== Plasma metabolites of young wild male North American red squirrels (negative-mode LC-MS) ==

Young male red squirrels (Tamiasciurus hudsonicus) from a wild, individually tracked population provided blood plasma, collected as a comparison group for the oldest animals in the same population. The aim was to see whether metabolites that mark old age in laboratory mice also mark it in a wild rodent. Negative-mode untargeted reversed-phase LC-MS was used, which detects mainly acidic compounds.

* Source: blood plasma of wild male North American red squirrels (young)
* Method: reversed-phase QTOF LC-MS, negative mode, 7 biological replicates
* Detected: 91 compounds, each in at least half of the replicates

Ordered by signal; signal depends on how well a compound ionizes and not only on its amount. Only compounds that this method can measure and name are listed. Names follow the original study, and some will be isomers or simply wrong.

1. Linoleic acid
2. Oleic acid
3. Inosine
4. Tryptophan
5. 4-Methyl-2-oxopentanoic acid
6. 3-Methyl-2-oxopentanoic acid
7. Hippuric acid
8. Palmitic acid
9. Phenylalanine
10. Arachidonic acid
11. Stearic acid
12. Citric acid
13. Tyrosine
14. Xanthine
15. Succinic acid
16. Pyroglutamic acid
17. Isocitric acid
18. Pantothenic acid
19. Adipic acid
20. Docosahexaenoic acid
21. Lauric acid
22. Hypoxanthine
23. 3-(4-Hydroxyphenyl)lactic acid
24. Isoleucine
25. 2-Oxoglutaric acid
26. Hyodeoxycholic acid
27. FA 20:1
28. Behenic acid
29. 3-Hydroxy-3-methylglutaric acid
30. Palmitoleic acid
31. Lignoceric acid
32. Uric acid
33. LPE 18:0
34. Myristic acid
35. Uridine
36. Arachidic acid
37. Taurolithocholic acid
38. N-Acetylphenylalanine
39. Heptadecanoic acid
40. Glycerol 2-phosphate
41. trans-Aconitic acid
42. Retinoic acid
43. Methylmalonic acid
44. Maleic acid
45. Allantoin
46. 5-Hydroxyindoleacetic acid
47. Kynurenine
48. Fumaric acid
49. Malic acid
50. Deoxycholic acid
51. Leukotriene B4
52. Ethylmalonic acid
53. Mevalonic acid
54. N-Acetylalanine
55. 3-Phosphoglyceric acid
56. Pyruvic acid
57. Itaconic acid
58. Erucic acid
59. Glutaric acid
60. Glyceric acid
61. Benzoic acid
62. Phenylpyruvic acid
63. Nervonic acid
64. Deoxyuridine
65. Citrulline
66. 5-Aminopentanoic acid
67. Glucaric acid
68. Glutathione disulfide
69. Glutamine
70. Histidine
71. Creatine
72. 5-Hydroxytryptophan
73. Sebacic acid
74. Deoxyinosine
75. Thymidine
76. IDP
77. Oxalic acid
78. Phytanic acid
79. Xanthosine
80. Urocanic acid
81. N-Acetylglycine
82. 4-Hydroxybenzoic acid
83. Tridecanoic acid
84. Myristoleic acid
85. Tricosanoic acid
86. dUMP
87. UMP
88. Valine
89. N-Acetylneuraminic acid
90. Gluconic acid
91. Taurine

Linoleic and oleic acid are the strongest signals, followed by inosine, tryptophan and the leucine- and isoleucine-derived keto acids. Citric, isocitric, succinic and 2-oxoglutaric acid represent the citric acid cycle, and several bile acids such as hyodeoxycholic and deoxycholic acid are also detected. Purine nucleosides like inosine can increase in blood between collection and processing.